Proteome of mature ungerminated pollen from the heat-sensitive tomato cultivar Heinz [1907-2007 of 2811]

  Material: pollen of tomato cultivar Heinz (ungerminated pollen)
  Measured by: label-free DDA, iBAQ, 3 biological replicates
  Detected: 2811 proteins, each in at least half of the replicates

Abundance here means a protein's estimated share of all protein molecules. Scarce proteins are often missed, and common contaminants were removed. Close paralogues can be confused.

1907. Solyc08g080650.3.1PATHOGENESISRELATEDPRO, Solyc08g080650.3.1 PATHOGENESIS RELATED PROTEIN P23: 13 ppm
1908. T459_31073, Solyc12g095800.2.1 Chaperone protein dnaJ 10 (AHRD V3.3 *** A0A2G2YA74_CAPAN) from Capsicum annuum: 13 ppm
1909. A0A2G3BJB2, Solyc09g007820.2.1 BTB/POZ domain-containing protein (AHRD V3.3 *** A0A2G3BJB2_CAPCH): 13 ppm
1910. LOC109015020, Solyc03g007680.3.1 trafficking protein particle complex subunit 1-like (AHRD V3.3 *** A0A2I4HAB0_9ROSI) from Juglans regia: 13 ppm
1911. 11415255, Solyc04g071480.1.1 Plant/F1M20-13 protein (AHRD V3.3 *** G7IBZ7_MEDTR) from Medicago truncatula: 13 ppm
1912. BVC80_441g300, Solyc09g064940.2.1 Phenazine biosynthesis PhzF protein (AHRD V3.3 *** A0A200Q4V2_9MAGN) from Macleaya cordata: 13 ppm
1913. Solyc12g056230.2.1glutathioneperoxidasel, Solyc12g056230.2.1 glutathione peroxidase like encoding 2: 13 ppm
1914. A8UGP3, Solyc09g082650.4.1 1,2-dihydroxy-3-keto-5-methylthiopentene dioxygenase (AHRD V3.3 *** A8UGP3_SOLTU) from Solanum lycopersicum: 13 ppm
1915. A0A2G3BRU7, Solyc10g084140.2.1 Ferrochelatase (AHRD V3.3 *** A0A2G3BRU7_CAPCH): 13 ppm
1916. Solyc03g025810.4.1Low-temperature-induce, Solyc03g025810.4.1 Low-temperature-induced 65 kDa protein (AHRD V3.3 *-* LTI65_ARATH): 13 ppm
1917. CTI12_AA163770, Solyc08g076120.3.1 MIP18 family protein (AHRD V3.3 *** A0A2U1PDT8_ARTAN) from Artemisia annua: 13 ppm
1918. A0A2G2W335, Solyc08g015660.3.1 6,7-dimethyl-8-ribityllumazine synthase (AHRD V3.3 *** A0A2G2W335_CAPBA) from Capsicum baccatum: 13 ppm
1919. Solyc01g079840.3.1NEDD8-activatingenzyme, Solyc01g079840.3.1 NEDD8-activating enzyme .1: 13 ppm
1920. CQW23_02120, Solyc01g068400.3.1 Tubulin-specific chaperone A (AHRD V3.3 *** A0A2G2XQI4_CAPBA) from Capsicum baccatum: 13 ppm
1921. P93027, Solyc01g107130.4.1 Vacuolar sorting receptor homolog (AHRD V3.3 *** P93027_ARATH) from Arabidopsis thaliana: 13 ppm
1922. Solyc05g015220.3.1Mannosyl-oligosacchari, Solyc05g015220.3.1 Mannosyl-oligosaccharide glucosidase GC.1: 13 ppm
1923. T459_29743, Solyc11g006780.2.1 Vesicle-associated membrane protein (AHRD V3.3 *** A0A2G2Y6H0_CAPAN) from Capsicum annuum: 13 ppm
1924. HRD1B, Solyc03g096930.4.1 RING/U-box superfamily protein (AHRD V3.3 *** A0A1P8ASM3_ARATH) from Arabidopsis thaliana: 13 ppm
1925. BVC80_1321g52, Solyc01g010750.4.1 Ricin B lectin domain (AHRD V3.3 *-* A0A200Q0G6_9MAGN) from Macleaya cordata: 13 ppm
1926. CTI12_AA552250, Solyc11g071310.1.1 Sulfite exporter TauE/SafE family protein (AHRD V3.3 *** A0A2U1KY14_ARTAN) from Artemisia annua: 13 ppm
1927. L195_g001579, Solyc10g078480.2.1 Chitobiosyldiphosphodolichol beta-mannosyltransferase-like protein (AHRD V3.3 *** A0A2K3NQ36_TRIPR) from Trifolium pratense: 13 ppm
1928. A0A2G3D4B3, Solyc02g069640.4.1 Gamma-soluble NSF attachment protein (AHRD V3.11 *** tr: 13 ppm
1929. A0A2G3DCL9, Solyc08g077220.3.1 Tobamovirus multiplication protein 2A (AHRD V3.3 *** A0A2G3DCL9_CAPCH): 13 ppm
1930. A0A2G3CBW1, Solyc06g082220.4.1 Transcription initiation factor TFIID subunit 15b (AHRD V3.3 *-* A0A2G3CBW1_CAPCH): 13 ppm
1931. L195_g029212, Solyc07g041490.3.1 Stress responsive A/B barrel domain protein (AHRD V3.3 *** A0A2K3L464_TRIPR) from Trifolium pratense: 13 ppm
1932. LOC109002576, Solyc02g091890.3.1 myb-like protein X (AHRD V3.3 *-* A0A2I4FW88_9ROSI) from Juglans regia: 13 ppm
1933. Solyc08g076130.3.1E2F/DPfamilywinged-hel, Solyc08g076130.3.1 E2F/DP family winged-helix DNA-binding domain-containing protein (AHRD V3.3 *** AT4G19003.6): 13 ppm
1934. T459_33983, Solyc12g044890.2.1 Transmembrane 9 superfamily member (AHRD V3.3 *** A0A2G2XXI0_CAPAN) from Capsicum annuum: 13 ppm
1935. CTI12_AA394540, Solyc07g008075.1.1 Transducin family protein / WD-40 repeat family protein (AHRD V3.3 *-* A0A2U1MCF4_ARTAN) from Artemisia annua: 13 ppm
1936. LOC104223094, Solyc10g050550.3.1 la-related protein 6C-like (AHRD V3.3 *** A0A1U7VYA7_NICSY) from Nicotiana sylvestris: 13 ppm
1937. A0A2G2YQV3, Solyc09g010420.4.1 Arginine biosynthesis bifunctional protein ArgJ, chloroplastic (AHRD V3.3 *** A0A2G2YQV3_CAPAN) from Capsicum annuum: 13 ppm
1938. T459_22482, Solyc09g009180.3.1 DnaJ protein ERDJ2A (AHRD V3.3 *** A0A2G2YPM4_CAPAN) from Capsicum annuum: 13 ppm
1939. CQW23_31016, Solyc03g121410.3.1 Serine/threonine-protein phosphatase 2A 55 kDa regulatory subunit B (AHRD V3.3 *** A0A2G2V8X2_CAPBA) from Capsicum baccatum: 13 ppm
1940. Solyc03g078420.4.1Unknownprotein, Solyc03g078420.4.1 Unknown protein: 13 ppm
1941. A0A2U1LGJ5, Solyc04g050190.4.1 Heme oxygenase-like, multi-helical, HAD-like domain protein (AHRD V3.3 *** A0A2U1LGJ5_ARTAN) from Artemisia annua: 13 ppm
1942. LOC107759479, Solyc10g081940.2.1 Exocyst subunit Exo70 family protein (AHRD V3.3 *** A0A1S3WZ57_TOBAC) from Nicotiana tabacum: 13 ppm
1943. BVC80_379g113, Solyc01g100850.3.1 ABC transporter-like (AHRD V3.3 *** A0A200QSY4_9MAGN) from Macleaya cordata: 13 ppm
1944. CTI12_AA480590, Solyc04g078130.4.1 Syntaxin/t-SNARE family protein (AHRD V3.3 *** A0A2U1LKM2_ARTAN) from Artemisia annua: 13 ppm
1945. O81838, Solyc07g063620.3.1 Membrane lipoprotein lipid attachment site-like protein, putative (DUF1223) (AHRD V3.3 *** O81838_ARATH) from Arabidopsis thaliana: 13 ppm
1946. T459_33650, Solyc04g015050.3.1 Trafficking protein particle complex subunit (AHRD V3.3 *** A0A2G2XYK8_CAPAN) from Capsicum annuum: 13 ppm
1947. T459_06843, Solyc02g086610.4.1 Isocitrate dehydrogenase from Capsicum annuum: 13 ppm
1948. A0A1U8GVQ8, Solyc01g091280.3.1 S-acyltransferase (AHRD V3.3 *** A0A1U8GVQ8_CAPAN) from Capsicum annuum: 13 ppm
1949. A0A2G3BBX7, Solyc11g070175.1.1 Pectinesterase (AHRD V3.3 *** A0A2G3BBX7_CAPCH): 13 ppm
1950. T459_28668, Solyc11g069700.2.1 Elongation factor 1-alpha (AHRD V3.3 *** A0A1U8EL12_CAPAN) from Capsicum annuum: 13 ppm
1951. Solyc02g078640.3.1ProteinMO.1, Solyc02g078640.3.1 Protein MO.1: 13 ppm
1952. BVC80_8459g6, Solyc08g006880.3.1 ABC transporter (AHRD V3.3 *** A0A200R061_9MAGN) from Macleaya cordata: 13 ppm
1953. Solyc10g085360.3.1Beta-fructofuranosidas, Solyc10g085360.3.1 Beta-fructofuranosidase, insoluble isoenzyme.1: 12 ppm
1954. T459_12173, Solyc03g058950.3.1 Inositol hexakisphosphate and diphosphoinositol-pentakisphosphate kinase (AHRD V3.3 *** A0A1U8GLV2_CAPAN) from Capsicum annuum: 12 ppm
1955. Solyc02g094500.3.1sialyltransferase-like, Solyc02g094500.3.1 sialyltransferase-like: 12 ppm
1956. MP_TR25127_c2_g1_i1_g.72554, Solyc04g008770.3.1 Mitochondrial intermembrane space import and assembly protein 40 (AHRD V3.3 *** A0A1J3K9V4_NOCCA) from Noccaea caerulescens: 12 ppm
1957. B6T2R9, Solyc12g010180.2.1 Anthranilate synthase component II (AHRD V3.3 *** B6T2R9_MAIZE) from Zea mays: 12 ppm
1958. T459_21456, Solyc08g065490.3.1 Serine hydroxymethyltransferase (AHRD V3.3 *** A0A1U8DRR7_CAPAN) from Capsicum annuum: 12 ppm
1959. CTI12_AA063090, Solyc07g006160.3.1 AFG1-like ATPase family protein (AHRD V3.3 *** A0A2U1Q7V4_ARTAN) from Artemisia annua: 12 ppm
1960. A0A2G3CE89, Solyc04g009920.3.1 Hexosyltransferase (AHRD V3.3 *** A0A2G3CE89_CAPCH): 12 ppm
1961. LOC108988361, Solyc03g097020.4.1 ATPase family AAA domain-containing protein 3-like (AHRD V3.3 *** A0A2I4ECM7_9ROSI) from Juglans regia: 12 ppm
1962. G5DWK6, Solyc04g071880.3.1 Pyrophosphate-energized membrane proton pump (AHRD V3.3 *** G5DWK6_SILLA) from Silene latifolia: 12 ppm
1963. At2g01410, Solyc04g007660.1.1 NHL domain-containing protein (AHRD V3.3 *** Q9ZNQ5_ARATH) from Arabidopsis thaliana: 12 ppm
1964. CTI12_AA371940, Solyc11g008570.2.1 Metallophosphoesterase domain-containing protein (AHRD V3.3 *** A0A2U1MK24_ARTAN) from Artemisia annua: 12 ppm
1965. L195_g045200, Solyc05g025750.3.1 SH3 domain protein (AHRD V3.3 *** A0A2K3ME66_TRIPR) from Trifolium pratense: 12 ppm
1966. MZA15.13, Solyc03g097230.1.1 AIG2-like (Avirulence induced gene) family protein (AHRD V3.3 *** Q9FIQ3_ARATH) from Arabidopsis thaliana: 12 ppm
1967. CTI12_AA574710, Solyc03g121960.3.1 Phospholipid:diacylglycerol acyltransferase (AHRD V3.3 *** A0A2U1KQW5_ARTAN) from Artemisia annua: 12 ppm
1968. BVC80_1777g36, Solyc03g115820.3.1 Ribulose-phosphate 3-epimerase-like (AHRD V3.3 *** A0A200QP25_9MAGN) from Macleaya cordata: 12 ppm
1969. BCE2, Solyc01g066520.3.1 Dihydrolipoamide acetyltransferase component of pyruvate dehydrogenase complex (AHRD V3.3 *** A0A024B875_SOLTU) from Solanum lycopersicum: 12 ppm
1970. B6TRS1, Solyc04g009350.3.1 Histidinol-phosphate aminotransferase (AHRD V3.3 *** B6TRS1_MAIZE) from Zea mays: 12 ppm
1971. T459_03777, Solyc08g005970.3.1 Protein arginine N-methyltransferase (AHRD V3.3 *** A0A1U8FFB2_CAPAN) from Capsicum annuum: 12 ppm
1972. CTI12_AA555380, Solyc02g023990.3.1 NAD(P)-binding Rossmann-fold superfamily protein (AHRD V3.3 *** A0A2U1KWY0_ARTAN) from Artemisia annua: 12 ppm
1973. GA_TR13282_c0_g1_i1_g.42175, Solyc03g118670.3.1 ERAD-associated E3 ubiquitin-protein ligase component HRD3A (AHRD V3.3 *** A0A1J3CQU4_NOCCA) from Noccaea caerulescens: 12 ppm
1974. BVC80_271g7, Solyc10g078790.1.1 Muniscin C-terminal mu homology domain (AHRD V3.3 *** A0A200Q163_9MAGN) from Macleaya cordata: 12 ppm
1975. LOC109011904, Solyc10g081600.2.1 rhomboid-like protein 15 (AHRD V3.3 *** A0A2I4GY62_9ROSI) from Juglans regia: 12 ppm
1976. CFOL_v3_31615, Solyc07g007830.5.1 BSD domain-containing protein (AHRD V3.11 *** tr from Cephalotus follicularis: 12 ppm
1977. ZOSMA_8G00420, Solyc01g108270.5.1 Leucine-rich repeat protein kinase family protein (AHRD V3.11 *** tr from Zostera marina: 12 ppm
1978. BVC80_1787g193, Solyc01g094190.3.1 dTDP-4-dehydrorhamnose reductase (AHRD V3.3 *-* A0A200QUJ0_9MAGN) from Macleaya cordata: 12 ppm
1979. L195_g008640, Solyc06g053310.3.1 Hydroxyacylglutathione hydrolase (AHRD V3.3 *** A0A2K3PCZ5_TRIPR) from Trifolium pratense: 12 ppm
1980. CTI12_AA223250, Solyc09g025250.4.1 Peptidase S24/S26A/S26B/S26C family protein (AHRD V3.3 *** A0A2U1NVF7_ARTAN) from Artemisia annua: 12 ppm
1981. LOC108984238, Solyc12g019750.3.1 polypyrimidine tract-binding protein homolog 3 (AHRD V3.3 *** A0A2I4DWZ5_9ROSI) from Juglans regia: 12 ppm
1982. MAH20.14, Solyc02g150120.1.1 Calcium-binding EF hand family protein (AHRD V3.3 *** Q9FNN0_ARATH) from Arabidopsis thaliana: 12 ppm
1983. A0A1U8FS35, Solyc02g030110.2.1 Vacuolar protein sorting-associated protein 54, chloroplastic (AHRD V3.3 *** A0A1U8FS35_CAPAN) from Capsicum annuum: 12 ppm
1984. L195_g014428, Solyc04g072670.4.1 Apoptotic chromatin condensation inducer in the nucleus (AHRD V3.3 *-* A0A2K3PQX0_TRIPR) from Trifolium pratense: 12 ppm
1985. At3g19740, Solyc02g014350.4.1 P-loop containing nucleoside triphosphate hydrolases superfamily protein (AHRD V3.3 *** F4JCC9_ARATH) from Arabidopsis thaliana: 12 ppm
1986. LOC108988333, Solyc03g097070.3.1 TOM1-like protein 2 (AHRD V3.3 *** A0A2I4ECI5_9ROSI) from Juglans regia: 12 ppm
1987. B6SNA3, Solyc01g096090.5.1 Fiber protein Fb11 (AHRD V3.11 *** tr from Zea mays: 12 ppm
1988. LOC109011813, Solyc02g014380.3.1 protein odr-4 homolog (AHRD V3.3 *** A0A2I4GXT3_9ROSI) from Juglans regia: 12 ppm
1989. K4B1P0, Solyc01g103140.3.1 Chloride channel protein (AHRD V3.3 *** K4B1P0_SOLLC): 12 ppm
1990. Solyc11g006360.1.1E3ubiquitin-proteinlig, Solyc11g006360.1.1 E3 ubiquitin-protein ligase (AHRD V3.3 *-* AT3G19990.2): 12 ppm
1991. LOC100285425, Solyc03g117470.3.1 Calcineurin subunit B (AHRD V3.3 *** B6U4N5_MAIZE) from Zea mays: 12 ppm
1992. AUXILIN-LIKE2, Solyc06g082840.4.1 Chaperone DnaJ-domain superfamily protein (AHRD V3.3 *-* F4JRF7_ARATH) from Arabidopsis thaliana: 12 ppm
1993. Solyc08g066020.3.1Longchainbasebiosynthe, Solyc08g066020.3.1 Long chain base biosynthesis protein.1: 12 ppm
1994. P69F, Solyc08g079910.2.1 Subtilisin-like protease (AHRD V3.3 *** Q9LWA3_SOLLC) from Solanum lycopersicum: 12 ppm
1995. CQW23_12593, Solyc05g050750.1.1 Calmodulin-like protein 5 (AHRD V3.3 *** A0A2G2WT11_CAPBA) from Capsicum baccatum: 12 ppm
1996. A0A2G3C072, Solyc08g075310.4.1 AP-4 complex subunit epsilon (AHRD V3.3 *** A0A2G3C072_CAPCH): 12 ppm
1997. CQW23_05609, Solyc02g094640.4.1 Acetyl-coenzyme A synthetase (AHRD V3.3 *** A0A2G2XHZ6_CAPBA) from Capsicum baccatum: 12 ppm
1998. MNC17.12, Solyc09g055755.2.1 Myosin heavy chain-like protein (AHRD V3.11 *** tr from Arabidopsis thaliana: 11 ppm
1999. L195_g002773, Solyc01g094280.3.1 Bifunctional protein folD (AHRD V3.3 *** A0A2K3NTE4_TRIPR) from Trifolium pratense: 11 ppm
2000. Solyc08g150138.1.1hypotheticalprotein(AH, Solyc08g150138.1.1 hypothetical protein (AHRD V3.3 *** AT2G25670.2): 11 ppm
2001. Solyc04g025260.3.1Endoplasmicreticulumme, Solyc04g025260.3.1 Endoplasmic reticulum metallopeptidase.1: 11 ppm
2002. CQW23_20940, Solyc01g109530.3.1 Proline-rich receptor-like protein kinase PERK7 (AHRD V3.3 *** A0A2G2WA26_CAPBA) from Capsicum baccatum: 11 ppm
2003. T459_10595, Solyc03g117480.4.1 Pyrophosphate-energized vacuolar membrane proton pump (AHRD V3.3 *** A0A1U8FVU1_CAPAN) from Capsicum annuum: 11 ppm
2004. CQW23_23418, Solyc10g008560.3.1 Protein root UVB sensitive 6 (AHRD V3.3 *** A0A2G2VRX7_CAPBA) from Capsicum baccatum: 11 ppm
2005. T459_02829, Solyc01g079720.3.1 Protein phosphatase 2C 70 (AHRD V3.3 *** A0A1U8E8U4_CAPAN) from Capsicum annuum: 11 ppm
2006. CQW23_27637, Solyc11g008590.2.1 CMP-sialic acid transporter 4 (AHRD V3.3 *** A0A2G2VE94_CAPBA) from Capsicum baccatum: 11 ppm
2007. MsrB2, Solyc10g047930.2.1 Peptide-methionine (R)-S-oxide reductase (AHRD V3.3 *** A7U629_TOBAC) from Nicotiana tabacum: 11 ppm